== 6PGD – 6-phosphogluconate dehydrogenase, decarboxylating, Salmo salar [C0H9U3] ==

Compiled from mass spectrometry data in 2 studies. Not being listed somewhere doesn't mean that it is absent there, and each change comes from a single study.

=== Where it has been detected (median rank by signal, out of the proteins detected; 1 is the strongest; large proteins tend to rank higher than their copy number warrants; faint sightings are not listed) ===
- telencephalon	#270 of 9700 (1 study)
- medulla oblongata	#290 of 9100 (1 study)
- pituitary gland	#330 of 9400 (1 study)
- optic tectum	#440 of 9400 (1 study)
- cerebellum	#490 of 9300 (1 study)
- skin mucus	#240 of 860 (1 study)